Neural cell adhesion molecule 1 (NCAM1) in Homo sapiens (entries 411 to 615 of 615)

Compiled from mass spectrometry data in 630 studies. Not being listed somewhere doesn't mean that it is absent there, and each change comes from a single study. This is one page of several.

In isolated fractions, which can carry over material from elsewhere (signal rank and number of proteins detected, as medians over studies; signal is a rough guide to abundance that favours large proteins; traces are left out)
glioblastoma cells, culture medium — #580 of 2300 (1 study)
primary NK cells, extracellular vesicles — #510 of 1700 (1 study)
Ewing sarcoma xenograft tumors, plasma membrane (Homo sapiens with Mus musculus) — #550 of 1800 (1 study)
MM.1S cells, cell surface — #720 of 2900 (1 study)
MDA-MB-231 cells, culture medium — #760 of 3000 (1 study)
Expi293F cells, extracellular vesicles — #780 of 2900 (1 study)
glioblastoma cells, mitochondria-associated membranes — #1300 of 7500 (1 study)
SW480 cells, culture medium — #1300 of 5100 (1 study)
U2OS cells, mitochondrial membranes — #1100 of 3600 (1 study)

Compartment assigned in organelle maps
plasma membrane — Flp-In 293 cells, U2OS cells, NCI-H322 cells, U251 cells, HEK293 cells

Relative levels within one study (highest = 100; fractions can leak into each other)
thyroid cancer cells 100, pleura cancer cell lines 57, central nervous system cancer cell lines 33, bone cancer cell lines 31, down to biliary tract cancer cell lines 3
BT-549 cells 100, HCC1954 cells 9, HCC1569 cells 9, HCC1187 cells 8, down to LCC2 cells 6
HCC1143 cells 100, HCC38 cells 15, BT-20 cells 9, CAL-51 cells 8, down to T47D cells 6
BT-549 cells 100, HCC1599 cells 14, HCC1937 cells 11, MDA-MB-453 cells 10, down to HCC2157 cells 10
embryoid bodies 100, induced pluripotent stem cells 21, foreskin fibroblasts 12
embryoid bodies 100, foreskin fibroblasts 35, embryonic stem cells 32
RS4;11 cells cell surface 100, SEM cells cell surface 1, EBV B lymphoblastoid cells cell surface 1
OCI-AML3 cells 100, OCI-AML2 cells 94, KG-1a cells 78, OCI-AML5 cells 34, down to NB4 cells 1
RPMI-7951 cells 100, SK-MEL-3 cells 63, G-361 cells 33, SH-4 cells 25, down to A375 cells 14
COR-L24 cells 100, TT cells 44, KYSE-270 cells 3, SU.86.86 cells 1
subplate 100, spinal cord 94, striatum 76, cerebellar white matter 72, down to lateral ganglionic eminence 17
skull 100, pelvis 31, vertebra 24
stromal vascular fraction 100
U2OS cells 100, HEK293T cells 30, HCT116 cells 3, RPE1 cells 3
SNU-182 cells 100, HuH-1 cells 67, HuH-6 cells 32, SNU-387 cells 10, down to HepG2 cells 1
LPS141 cells 100, SK-MEL-147 cells 75
U2OS cells 100, HEK293 cells 19, HepG2 cells 12, RKO cells 12, down to K562 cells 5
SNU-182 cells 100, HuH-1 cells 67, Huh-6 cells 32, SNU-387 cells 10, down to HepG2 cells 1
fractions of blood plasma: depleted of abundant proteins 100, extracellular vesicles 68
GIN31 cells 100, GIN8 cells 19
GIN31 cells membranes 100, GIN8 cells membranes 37, astrocytes membranes 5
KURAMOCHI cells 100, IGROV1 cells 97, OVSAHO cells 84, NIH:OVCAR-3 cells 62, down to CaOV3 cells 19
fractions of HEK293T cells: REEP5-positive ER membrane vesicles 100, microsomes 81, whole 45

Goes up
myelomeningocele vs healthy fetuses, in amniotic fluid supernatant from human fetal pregnancies: 2.1x (n=18)
BT-549 triple-negative breast cancer cells vs non-tumorigenic MCF-10A cells, in human BT-549 breast cancer cells vs human MCF-10A breast epithelial cells: 21x (n=9)
day 25 vs day 0 of differentiation, in human cerebral organoids derived from stem cells: 1.6x (n=4)
day 43 vs day 0 of differentiation, in human cerebral organoids derived from stem cells: 2.6x (n=4)
day 70 vs day 0 of differentiation, in human cerebral organoids derived from stem cells: 3.9x (n=4)
day 120 vs day 0 of differentiation, in human cerebral organoids derived from stem cells: 3.8x (n=4)
neurons vs neural progenitor cells, in cortical neurons differentiated from human induced pluripotent stem cells vs neural progenitor cells differentiated from human induced pluripotent stem cells: 310x (n=6)
cortical organoids (IDMA medium) vs undifferentiated iPSCs, in 10-week cortical organoids differentiated from human induced pluripotent stem cells vs human induced pluripotent stem cells (UCLiOO017-A-1 line): 730x (n=3)
cortical organoids (BrainPhys medium) vs undifferentiated iPSCs, in 10-week cortical organoids differentiated from human induced pluripotent stem cells vs human induced pluripotent stem cells (UCLiOO017-A-1 line): 530x (n=3)
14 days of differentiation (PBS) vs undifferentiated, in human neural stem cells differentiated in culture for 14 days vs human neural stem cells in culture: 19x (n=3)
30 days of differentiation vs undifferentiated stem cells, in human neocortex-derived neuroepithelial stem cell cultures: 4.3x (n=3)
60 days of differentiation vs undifferentiated stem cells, in human neocortex-derived neuroepithelial stem cell cultures: 5x (n=3)
90 days of differentiation vs undifferentiated stem cells, in human neocortex-derived neuroepithelial stem cell cultures: 9.5x (n=3)
120 days of differentiation vs undifferentiated stem cells, in human neocortex-derived neuroepithelial stem cell cultures: 3.1x (n=2)
embryoid bodies vs iPSCs, in embryoid bodies differentiated from human hi12 iPSCs vs human hi12 induced pluripotent stem cells: 4.7x (n=3)
embryoid body differentiation vs undifferentiated stem cells, in embryoid bodies differentiated from human H9 embryonic stem cells vs human H9 embryonic stem cells: 3x (n=3)
doxycycline-induced EWSR1-FLI1 knockdown vs untreated, in human EW-1 Ewing sarcoma cells with doxycycline-inducible EWSR1-FLI1 shRNA: 3.1x (n=3)
doxycycline-induced EWSR1-FLI1 knockdown vs untreated, in human EW-22 Ewing sarcoma cells with doxycycline-inducible EWSR1-FLI1 shRNA: 1.6x (n=3)
doxycycline-induced EWSR1-FLI1 knockdown vs untreated, in human EW-7 Ewing sarcoma cells with doxycycline-inducible EWSR1-FLI1 shRNA: 2.3x (n=3)
5 µM FRB44 vs untreated, in patient-derived GNS166 glioma stem cells cultured as adherent neural stem cell cultures: 1.9x (n=4)
5 µM FRB56 vs untreated, in patient-derived GNS166 glioma stem cells cultured as adherent neural stem cell cultures: 1.6x (n=4)
MRPS31 knockout vs wild type, in human HEK293 cells: quantified only in mS31 knockout (n=4)
chronic heat stress 39 °C for 1 day vs 37 °C, wild type, in human HEK293T cells: 2x (n=3)
chronic heat stress 39 °C for 4 days vs 37 °C, wild type, in human HEK293T cells: 1.7x (n=3)
chronic heat stress 39 °C for 1 day vs 37 °C, Hsp90α knockout, in human HEK293T cells: 1.6x (n=3)
chronic heat stress 39 °C for 4 days vs 37 °C, Hsp90α knockout, in human HEK293T cells: 1.5x (n=3)
TSPAN2 overexpression vs CD63 overexpression, in extracellular vesicles from human HEK-293T cells: 1.7x (n=3)
LYN knockout vs wild type, in secreted proteins in serum-free conditioned medium of human HS-5 bone marrow stromal cells: quantified only in LYN KO (n=3)
RSL3 vs vehicle (DMSO), in human HT-1080 fibrosarcoma cells: 1.5x (n=3)
PHLDA1 silencing vs control shRNA, in human IMR-32 neuroblastoma cells stably transduced with shRNA lentivirus: 1.8x (n=5)
hydrogen peroxide (2 h, lysed 24 h later) vs untreated, in proliferative early-passage human IMR90 lung fibroblasts: 2x (n=3)
Ngn2-induced neurons (18 days) vs hiPSCs, in human hiPSC-derived Ngn2-induced neurons vs human hiPSCs: 87x (n=2)
differentiation time point 10 vs time point 1, in human iPSC-derived NGN2-induced glutamatergic neurons: 29x (n=2)
day 1 vs day 0 of neuronal differentiation, in H9 human embryonic stem cells differentiating into induced neurons by NGN2 induction: 2.2x (n=2)
day 2 vs day 0 of neuronal differentiation, in H9 human embryonic stem cells differentiating into induced neurons by NGN2 induction: 5x (n=2)
day 4 vs day 0 of neuronal differentiation, in H9 human embryonic stem cells differentiating into induced neurons by NGN2 induction: 4.8x (n=2)
day 6 vs day 0 of neuronal differentiation, in H9 human embryonic stem cells differentiating into induced neurons by NGN2 induction: 5.9x (n=2); this study has 3 more such comparisons
9 days of differentiation vs undifferentiated iPSCs, in human iPSC-derived NGN2-induced glial-free excitatory neurons (igNeurons) differentiated from iPSCs: 100x (n=3)
day 15 vs day 9 of differentiation, in human iPSC-derived NGN2-induced glial-free excitatory neurons (igNeurons) differentiated from iPSCs: 1.5x (n=3)
day 40 neurons vs undifferentiated iPSCs, in human iPSC-derived NGN2-induced glial-free excitatory neurons (igNeurons) differentiated from iPSCs: 150x (n=3)
day 7 of neuronal induction vs undifferentiated iPSCs, in human iPSC-derived cells carrying doxycycline-inducible NGN2, cultured feeder-free: 35x (n=3)
day 14 of neuronal induction vs undifferentiated iPSCs, in human iPSC-derived cells carrying doxycycline-inducible NGN2, cultured feeder-free: 39x (n=3)
day 60 vs day 5 of maturation, wild type, in human iPSC-derived cardiomyocytes: 17x (n=3)
day 60 vs day 5 of maturation, cTnC D65A mutant, in human iPSC-derived cardiomyocytes: 5.5x (n=3)
TGFb (5 ng/mL) vs saline control, in human iPSC-derived cardiomyocytes: 1.7x (n=4)
day 3 of neuronal differentiation vs undifferentiated iPSCs, in human KOLF2.1J iPSCs differentiated into neurons in culture: 18x (n=5)
day 7 of neuronal differentiation vs undifferentiated iPSCs, in human KOLF2.1J iPSCs differentiated into neurons in culture: 71x (n=5)
day 10 of neuronal differentiation vs undifferentiated iPSCs, in human KOLF2.1J iPSCs differentiated into neurons in culture: 67x (n=5)
day 14 of neuronal differentiation vs undifferentiated iPSCs, in human KOLF2.1J iPSCs differentiated into neurons in culture: 95x (n=5); this study has 2 more such comparisons
day 5 vs day 3 of doxycycline-induced NGN3 differentiation, in human NGN3-inducible iPSC-derived neurons (NGN3m line) differentiated in culture: 4.8x (n=3)
PUM2 siRNA vs non-targeting siRNA, in human KGN granulosa tumor cells: 2x (n=3)
day 34 vs day 22 of differentiation, in kidney organoids differentiated from human induced pluripotent stem cells: 3.2x (n=3)
differentiation day 1 (24 h) vs proliferating myoblasts (day -1), in immortalized human KM155C25 skeletal muscle satellite cells: 1.5x (n=3)
differentiation day 2 (48 h) vs proliferating myoblasts (day -1), in immortalized human KM155C25 skeletal muscle satellite cells: 1.7x (n=3)
differentiation day 3 (72 h) vs proliferating myoblasts (day -1), in immortalized human KM155C25 skeletal muscle satellite cells: 2.3x (n=3)
differentiation day 4 (96 h) vs proliferating myoblasts (day -1), in immortalized human KM155C25 skeletal muscle satellite cells: 2.6x (n=3)
large cell neuroendocrine carcinoma vs adenocarcinoma, in early-stage non-small cell lung cancer tumours: 3.2x (n=10)
YKL-06-102 (24 h) vs DMSO, in human MM.1S multiple myeloma cells: 1.3x (n=2)
PMA (96 h) vs untreated, in human MO3.13 oligodendroglial cell line: 3x (n=3)
PMA vs untreated, in human MO3.13 oligodendroglial cell line: 2.1x (n=3)
wild-type COX4I1 cDNA vs empty vector, in mitochondria isolated from COX4I1-knockout human MOLM-13 leukemia cells: 1.5x (n=3)
differentiation time point 10 vs time point 1, in human iPSC-derived patterned motor neurons: 16x (n=2)
day 10 vs day 1 of differentiation, without IGF1, in primary human myotubes differentiated in culture from skeletal muscle myoblasts in serum-free medium: 4.5x (n=4)
day 10 vs day 1 of differentiation, with IGF1, in primary human myotubes differentiated in culture from skeletal muscle myoblasts in serum-free medium: 3.5x (n=4)
3D neurosphere culture vs 2D monolayer culture, in iPSC-derived neural stem cells from human donors: 2.5x (n=5)
day 21 neural stem cells vs day 0 iPSCs, in 3D neural stem cell spheroids derived from human SBAD2 iPSCs by neural induction vs human SBAD2 induced pluripotent stem cells: quantified only in D21 control (n=5)
day 3 vs day 0 of neuronal induction, 2D culture, in human ReNcell neural stem cells differentiated into neurons: 2.6x (n=2)
day 8 vs day 0 of neuronal induction, 2D culture, in human ReNcell neural stem cells differentiated into neurons: 3.3x (n=2)
day 18 vs day 0 of neuronal induction, 2D culture, in human ReNcell neural stem cells differentiated into neurons: 2.2x (n=2)
day 3 vs day 0 of neuronal induction, 3D culture, in human ReNcell neural stem cells differentiated into neurons: 3.2x (n=2); this study has 2 more such comparisons
retinoic acid (7 days) vs vehicle, in human SH-SY5Y neuroblastoma cells: 1.6x (n=3)
differentiated vs undifferentiated, wild type, in human SH-SY5Y neuroblastoma cells: 3x (n=3)
retinoic acid in 10% FBS for 6 days vs undifferentiated, in human SH-SY5Y neuroblastoma cells: 2.4x (n=3)
retinoic acid in 3% FBS for 6 days vs undifferentiated, in human SH-SY5Y neuroblastoma cells: 2.1x (n=3)
doxycycline-induced EWSR1-FLI1 knockdown vs untreated, in human SK-ES-1 Ewing sarcoma cells with doxycycline-inducible EWSR1-FLI1 shRNA: 1.9x (n=3)
4 days vs 0 min of differentiation, in human pluripotent stem cells differentiating into cerebral organoids: 2.2x (n=4)
8 days vs 0 min of differentiation, in human pluripotent stem cells differentiating into cerebral organoids: 2.7x (n=4)
day 60 vs day 40, in intact dorsal forebrain-enriched telencephalic organoids grown from human H9 embryonic stem cells: 1.7x (n=3)
day 90 vs day 60, in intact dorsal forebrain-enriched telencephalic organoids grown from human H9 embryonic stem cells: 1.6x (n=3)
H2O2 (20 min) vs untreated, in chromatin fraction of human U2OS cells: 2.5x (n=4)
H2O2 (60 min) vs untreated, in chromatin fraction of human U2OS cells: 4x (n=4)
reconditioning with whole blood vs decellularized, in tissue-engineered human veins: 1.4x (n=15)

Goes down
riboflavin-deficient vs 1 µM riboflavin medium, 144 h, in human A375 melanoma cells: 1.8x (n=5)
SARS-CoV-2 infection (24 h) vs mock, in human A549-ACE2 cells: 2x (n=4)
adrenocortical tumour vs normal adrenal tissue, in adrenal gland tissue from children: 1.9x (n=32)
COVID-19 patients vs healthy controls, in high-abundance-protein-depleted serum from adult humans: 1.5x (n=7)
ARDS vs healthy controls, in serum from human adults: 1.5x (n=5)
triple-negative breast tumor vs matched adjacent non-tumor tissue, in surgically resected breast tissue from patients with triple-negative breast cancer: 3x (n=9)
SARS-CoV-2 infection (24 h) vs mock, in human Caco-2 cells: 1.4x (n=3)
schizophrenia patient-derived vs healthy control-derived, in cerebral organoids (35-40 days in vitro) differentiated from human induced pluripotent stem cells: 1.8x (n=8)
1% blood spike-in vs no blood, in cerebrospinal fluid from human donors: 2.8x (n=4)
subarachnoid hemorrhage vs control, in cerebrospinal fluid from human patients: 2x (n=4)
colon tumour vs non-tumour mucosa, in extracellular vesicles isolated from the interstitium of human colon tissue: 3.9x (n=10)
primary colorectal carcinoma vs normal adjacent mucosa, in colon tissue of patients with metastatic colorectal cancer: 7.8x (n=4)
colorectal cancer tumor vs adjacent normal tissue, in colon tissue from colorectal cancer patients: 13x (n=45)
KRAS G12D vs wild-type KRAS expression, in human HEK293 Flp-In T-REx cells with tetracycline-induced KRAS-APEX2 fusion: 1.6x (n=3)
MG132 vs DMSO in complete medium, in human HEK293T cells: 1.6x (n=4)
MG132 vs DMSO in cysteine-free medium, in human HEK293T cells: 1.9x (n=4)
CD44 siRNA knockdown vs control, in human Hs578T breast cancer cells: 1.4x (n=3)
Inflachromene (5 days) vs untreated, in proliferative early-passage human IMR90 lung fibroblasts: 8x (n=3)
day 7 of differentiation vs day 0 iPSCs, in human Ff-I01 iPSCs differentiated into hepatocyte-like cells in 2D culture: 2.8x (n=3)
day 9 of differentiation vs day 0 iPSCs, in human Ff-I01 iPSCs differentiated into hepatocyte-like cells in 2D culture: 2.5x (n=3)
day 11 of differentiation vs day 0 iPSCs, in human Ff-I01 iPSCs differentiated into hepatocyte-like cells in 2D culture: 2x (n=3)
day 13 of differentiation vs day 0 iPSCs, in human Ff-I01 iPSCs differentiated into hepatocyte-like cells in 2D culture: 1.8x (n=3)
day 21 of differentiation vs day 0 iPSCs, in human Ff-I01 iPSCs differentiated into hepatocyte-like cells in 2D culture: 2.5x (n=3)
hepatocellular carcinoma vs intrahepatic cholangiocarcinoma on normal liver, in fresh-frozen tumour tissue from patients with liver or bile duct cancers: 4.3x (n=6)
liver metastasis vs normal adjacent colon mucosa, in liver tissue of patients with metastatic colorectal cancer vs colon tissue of patients with metastatic colorectal cancer: 8.6x (n=4)
stimulation (anti-CD3/CD28, IL-12, IL-18, 18 h) vs IL-2 only, in IL-2 expanded human MAIT cells isolated from blood and cultured: 1.6x (n=4)
palbociclib (7 days) vs DMSO, in serum-free culture medium of human MDA-MB-231 breast cancer cells: 1.7x (n=3)
100 nM crenolanib vs DMSO control, in human MOLM-14 acute myeloid leukemia cells: 1.6x (n=3)
crenolanib plus HPI-1 combination vs DMSO control, in human MOLM-14 acute myeloid leukemia cells: 1.3x (n=3)
IFN-γ (24 h) vs no IFN-γ, both with PTP4A1 siRNA, in human NCI-H1944 lung adenocarcinoma cells: 1.3x (n=3)
fragile X syndrome vs control, in neurons differentiated from human pluripotent stem cells: 1.5x (n=4)
doxycycline-induced EWSR1-FLI1 knockdown vs untreated, in human POE Ewing sarcoma cells with doxycycline-inducible EWSR1-FLI1 shRNA: 1.7x (n=3)
STAU1 knockdown vs control, in human RD embryonal rhabdomyosarcoma cells: 1.8x (n=3)
12 h after enzymatic dissociation vs undissociated monolayer, in human induced pluripotent stem cell-derived retinal pigment epithelium monolayers: 1.7x (n=3)
48 h after enzymatic dissociation vs undissociated monolayer, in human induced pluripotent stem cell-derived retinal pigment epithelium monolayers: 1.8x (n=3)
heterozygous USP7 knockout vs wild type, differentiated, in human SH-SY5Y neuroblastoma cells: 1.7x (n=3)
VZV infection (48 h) vs uninfected, in human SK-N-BE2 neuroblastoma cells: 1.6x (n=12)
MZ1-resistant vs parental, in human SUM159 breast cancer cells: 4.2x (n=4)
postoperative leakage vs no leakage, day 3 after surgery, in postoperative abdominal drain fluid from patients after pancreatic surgery: 1.5x (n=14)
SW620 vs SW480 cells, in human SW620 colorectal adenocarcinoma cells vs human SW480 colorectal adenocarcinoma cells: 1.3x (n=3)
Semliki Forest virus infection vs mock, in human THP-1 cells: 1.7x (n=4)
PMA (24 h) vs untreated, in CAPN2 knockout cells, in human CAPN2-knockout THP-1 cells: 1.8x (n=4)
TNF plus cycloheximide (24 h) vs before treatment, in culture supernatant of human THP-1 cells: 1.5x (n=4)
temozolomide for 21 days vs untreated, in human U251 glioblastoma cells under continuous temozolomide treatment: 1.6x (n=5)
CKD stage 3 vs healthy controls, in urine of adult people: 4.9x (n=6)
CKD stage 5 vs healthy controls, in urine of adult people: 13x (n=6)
etoposide-resistant WERI-ETOR vs parental WERI-RB1, in human WERI-RB1 retinoblastoma cells: 1.5x (n=5)

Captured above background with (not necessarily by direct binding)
IQGAP3 promoter region 1 DNA pull-down vs control pull-down, in biotinylated DNA pull-downs from nuclear extracts of human glioblastoma stem cells: quantified only in promoter region 1 (n=2)
IQGAP3 promoter region 2 DNA pull-down vs control pull-down, in biotinylated DNA pull-downs from nuclear extracts of human glioblastoma stem cells: quantified only in promoter region 2 (n=2)
SLC6A8 wild-type pull-down vs GFP alone, in Strep-Tactin pull-downs from human HEK293 Jump-In cells expressing Strep-HA tagged bait: quantified only in SLC6A8 WT (n=2)
LYN-miniTurbo pull-down vs GFP-miniTurbo, both DMSO, in streptavidin pull-downs of miniTurbo proximity labelling in human Flp-In T-REx 293 cells: 6.4x (n=3)
biotinylated glycoproteins vs non-biotinylated background, parental cells, in cell surface of human 293T cells: 370x (n=4)
biotinylated glycoproteins vs non-biotinylated background, TECPR2 mutant cells, in cell surface of human 293T cells: 240x (n=4)
miniTurbo-CSNK1G1 (30 min biotin) vs miniTurbo-V5 alone (60 min biotin), in streptavidin pull-downs from human HEK293T cells: quantified only in CK1γ1 bait (n=3)
YnPal probe vs palmitic acid control, in NeutrAvidin pull-downs of clicked lipid-probe-labelled proteins from human HEK293T cells: quantified only in YnPal wild type (n=2)
alk-16 labelling vs DMSO, both hydroxylamine eluted, in click chemistry streptavidin pull-downs (hydroxylamine eluted) from human HEK293T cells: quantified only in alk-16 (n=3)
GPER1-APEX2 with estradiol vs APEX2-NES control, in streptavidin pull-downs of biotinylated proteins from human HEK293T cells transiently expressing APEX2 fusion proteins: 2.9x (n=3)
PLD3-FLAG pull-down vs untagged PLD3 control, in anti-FLAG pull-downs from human HEK293T cells co-expressing PLD3 and FICD: quantified only in PLD3-FLAG bait (n=3)
endocytosed biotinylated capture vs control capture, hypoxia, in streptavidin pull-downs from patient-derived glioblastoma culture U3047MG: 15x (n=3)
surface-biotinylated capture vs control capture, hypoxia, in streptavidin pull-downs from patient-derived glioblastoma culture U3017MG: 5.1x (n=3)
surface-biotinylated capture vs control capture, hypoxia, in streptavidin pull-downs from human U87MG glioma cells: quantified only in Surface hypoxia (n=3)
endocytosed biotinylated capture vs control capture, hypoxia, in streptavidin pull-downs from human U87MG glioma cells: quantified only in Endocytosed hypoxia (n=3)

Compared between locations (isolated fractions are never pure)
density fraction 4 (endo-lysosomal-enriched EVs) vs fraction 1 (plasma membrane-enriched EVs), in extracellular vesicles isolated by density gradient from postmortem brain tissue of individuals with Alzheimer's disease: 2.4x lower (n=8)
density fraction 8 vs fraction 1, in extracellular vesicles isolated by density gradient from postmortem brain tissue of individuals with Alzheimer's disease: 3.5x lower (n=5)
isolated cerebral vessels vs bulk cortical tissue, in cortical brain tissue of healthy adult humans: 8.7x lower (n=4)
DCX-YFP high vs DCX-YFP negative cells, time point 1, in FACS-sorted cells from human cerebral organoids carrying a DCX-YFP reporter: 16x higher (n=3)
DCX-YFP positive vs negative cells, time point 2, in FACS-sorted cells from human cerebral organoids carrying a DCX-YFP reporter: 56x higher (n=3)
DCX-YFP positive vs negative cells, time point 3, in FACS-sorted cells from human cerebral organoids carrying a DCX-YFP reporter: 4.3x higher (n=3)
extracellular vesicles vs input CSF, in Homo sapiens cerebrospinal fluid: 3.5x lower (n=2, technical repeats)
cerebrospinal fluid vs blood plasma, medulloblastoma patients, in Homo sapiens extracellular vesicles: 19x higher (n=3)
foreskin fibroblasts vs HS980 embryonic stem cells, in Homo sapiens: 1.5x higher (n=3)
microsomes vs cell lysate, in human HEK293T cells expressing cleavable epitope-tagged REEP5: 1.5x higher (n=3)
microsomes vs cell lysate, in human HEK293T cells expressing cleavable epitope-tagged SEC61b: 1.5x higher (n=3)
100,000 g pellet vs 10,000 g pellet, in extracellular vesicles from conditioned medium of human Jurkat cells: 3.1x higher (n=3)
KURAMOCHI vs NIHOVCAR3 cells, in Homo sapiens: 1.5x higher (n=6)
KURAMOCHI vs CAOV3 cells, in Homo sapiens: 5.1x higher (n=6)
nucleus vs cytosol, in human neural stem cells: 1.6x higher (n=4)
hSYN1::dTomato+ neurons vs SOX2::EGFP+ progenitors at day 40, in Homo sapiens: 1.5x higher (n=3)
islets vs exocrine tissue, non-pregnant, in Homo sapiens: 2.1x higher (n=6)
RS4;11 B-ALL cells vs EBV B lymphoblastoid cells, in Homo sapiens cell surface: 220x higher (n=3)
skull vs pelvis, in Homo sapiens: 3.2x higher (n=15)
skull vs vertebra, in Homo sapiens: 3.8x higher (n=15)

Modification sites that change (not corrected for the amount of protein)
S780 phosphorylation (P13591): 4 days vs 0 min of differentiation, in human pluripotent stem cells differentiating into cerebral organoids: 5.4x higher (n=4)
S780 phosphorylation (P13591): 8 days vs 0 min of differentiation, in human pluripotent stem cells differentiating into cerebral organoids: 16x higher (n=4)
S784 phosphorylation (P13591): 14H SGK inhibitor vs DMSO, both with IGF1, in human HEK293 cells: 3.6x higher (n=3)
S784 phosphorylation (P13591): 4 days vs 0 min of differentiation, in human pluripotent stem cells differentiating into cerebral organoids: 3.6x higher (n=4)
S784 phosphorylation (P13591): 8 days vs 0 min of differentiation, in human pluripotent stem cells differentiating into cerebral organoids: 14x higher (n=4)
T798 phosphorylation (P13591): 1 day vs 0 min of differentiation, in human pluripotent stem cells differentiating into cerebral organoids: 1.7x higher (n=4)
T798 phosphorylation (P13591): 4 days vs 0 min of differentiation, in human pluripotent stem cells differentiating into cerebral organoids: 4.6x higher (n=4)
T798 phosphorylation (P13591): 8 days vs 0 min of differentiation, in human pluripotent stem cells differentiating into cerebral organoids: 9.7x higher (n=4)